Compounds identified in culture supernatant of the cyanobacterium Fischerella muscicola PCC 7414

Fischerella muscicola is a branching, heterocyst-forming cyanobacterium. Cells grown in shaking flasks were pelleted, and the cell-free medium was extracted on a solid-phase cartridge. The extract was run by LC-MS/MS, and the compounds were named from library matches to their fragment spectra, so the page covers material secreted or released into the culture medium.

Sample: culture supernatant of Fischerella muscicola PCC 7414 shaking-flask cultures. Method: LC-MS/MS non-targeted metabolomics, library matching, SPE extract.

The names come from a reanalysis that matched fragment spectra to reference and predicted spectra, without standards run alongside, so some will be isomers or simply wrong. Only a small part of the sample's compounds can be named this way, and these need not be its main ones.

- 6-Propionylpteridine-2,4(1H,3H)-dione
- Dihydroactinidiolide
- Loliolide
- Lumichrome
- N6-Threonylcarbamoyladenosine
- Phenylalanyl-tryptophan
- Val-Trp

N6-Threonylcarbamoyladenosine is a modified nucleoside found in transfer RNA, so its presence points to RNA turnover products or some cell lysis in the medium. Loliolide and dihydroactinidiolide come from the oxidative breakdown of carotenoids.